**Gucy1a2, Guanylate cyclase soluble subunit alpha-2, Rattus norvegicus**

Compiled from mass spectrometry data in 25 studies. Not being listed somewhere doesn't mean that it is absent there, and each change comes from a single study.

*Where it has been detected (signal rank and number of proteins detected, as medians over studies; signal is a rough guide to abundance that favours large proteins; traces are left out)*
• lateral septum; #570 of 3800 (1 study)
• medial prefrontal cortex; #1200 of 4500 (1 study)
• frontal cortex; #1800 of 5800 (2 studies, 1600 to 2000)
• cerebellum molecular layer; #1800 of 5100 (1 study)
• spinal cord; #2200 of 6200 (3 studies, 2000 to 2500)
• lung; #2300 of 6400 (2 studies, 1600 to 3000)
• hippocampus; #2300 of 5200 (6 studies, 1600 to 2800)
• brain; #1900 of 3300 (6 studies, 1600 to 2400)
• cerebellar white matter; #2400 of 4900 (1 study)
• neocortex; #2000 of 3300 (1 study)
• medial amygdala; #2400 of 4500 (1 study)
• cerebral cortex; #2400 of 3900 (1 study)
• nucleus accumbens; #3000 of 5900 (2 studies, 2800 to 3300)
• heart; #4600 of 6700 (1 study)

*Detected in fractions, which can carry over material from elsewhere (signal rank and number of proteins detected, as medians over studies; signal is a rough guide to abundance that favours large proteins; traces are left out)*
• frontal cortex, synaptosomes; #1700 of 6700 (1 study)

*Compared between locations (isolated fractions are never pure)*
• liver vs brain [Rattus norvegicus]: quantified only in brain (n=8, technical repeats)